== SPRY domain containing 4 (SPRYD4), Bos taurus ==

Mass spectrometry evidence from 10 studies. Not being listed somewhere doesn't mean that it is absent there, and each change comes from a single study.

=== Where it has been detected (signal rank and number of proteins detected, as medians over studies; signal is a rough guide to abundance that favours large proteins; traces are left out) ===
  submandibular gland: rank 1100 of 3100 (1 study)
  kidney: rank 1500 of 5200 (1 study)
  sperm: rank 1100 of 2100 (2 studies, 1000 to 1100)
  arcuate nucleus: rank 1600 of 4300 (1 study)
  anterior pituitary: rank 1800 of 3800 (1 study)
  granulosa cells: rank 2200 of 4100 (1 study)
  myoblasts: rank 3000 of 4800 (1 study)

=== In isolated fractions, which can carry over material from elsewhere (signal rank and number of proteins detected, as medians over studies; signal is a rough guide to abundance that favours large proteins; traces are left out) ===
  heart, mitochondria: rank 1000 of 3500 (1 study)

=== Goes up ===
  pregnancy month >7 vs month 1-2, in corpus luteum of German Fleckvieh dairy cows: 1.7× (n=8)